Title: Serine/threonine-protein phosphatase (PPP6C) in Sus scrofa [F2Z5N6]

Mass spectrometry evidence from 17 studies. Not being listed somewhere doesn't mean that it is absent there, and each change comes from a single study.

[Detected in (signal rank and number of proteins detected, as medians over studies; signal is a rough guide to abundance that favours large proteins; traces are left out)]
• duodenum — #930 of 3500 (1 study)
• ileum — #950 of 3300 (1 study)
• cecum — #1100 of 3500 (1 study)
• peripheral blood mononuclear cells — #990 of 2800 (1 study)
• distal colon — #1200 of 3200 (1 study)
• pancreatic ductal organoids — #1900 of 8300 (1 study)
• proximal colon — #1200 of 3500 (1 study)
• stomach pylorus — #1300 of 3000 (1 study)
• airway leukocytes — #1400 of 2400 (1 study)
• liver — #2100 of 5600 (1 study)
• lung — #2000 of 4600 (1 study)
• IPEC-J2 cells (Sus scrofa with Salmonella enterica) — #1400 of 2100 (1 study)
• pancreas — #2500 of 6500 (2 studies, 1400 to 3600)
• lung — #2000 of 4200 (2 studies, 1600 to 2500)
• lung lower lobe — #1800 of 3200 (1 study)
• lung upper lobe — #1800 of 2900 (1 study)
• endometrium — #2400 of 5100 (1 study)
• left ventricle — #2400 of 5000 (1 study)
• right atrium — #2500 of 5200 (1 study)
• pituitary gland — #2900 of 6400 (1 study)
• caudate nucleus — #2600 of 5100 (1 study)
• jejunum — #2200 of 3500 (1 study)
• anterior pituitary cells — #3000 of 6400 (1 study)
• longissimus dorsi muscle — #2800 of 5100 (1 study)
• cerebral cortex — #2700 of 4600 (1 study)
• left atrium — #2900 of 5200 (1 study)
• right ventricle — #3000 of 5000 (1 study)